# Glycine max GLYMA_20G168100 (60S ribosomal protein L3)

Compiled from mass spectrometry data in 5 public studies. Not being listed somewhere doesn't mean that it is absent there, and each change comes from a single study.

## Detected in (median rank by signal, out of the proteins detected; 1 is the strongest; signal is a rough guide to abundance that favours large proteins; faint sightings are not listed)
• miso (microbial community with Glycine max): rank 110 of 1200 (1 study)
• tofu: rank 160 of 1300 (1 study)
• leaf: rank 300 of 4500 (2 studies, 270 to 330)
• tempeh (microbial community with Glycine max): rank 200 of 1100 (1 study)
• root: rank 770 of 5500 (1 study)
• radicle: rank 1200 of 3100 (1 study)

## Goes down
• low phosphate vs high phosphate, in first trifoliate leaves of soybean (Williams 82) seedlings grown hydroponically: 1.9-fold (n=3)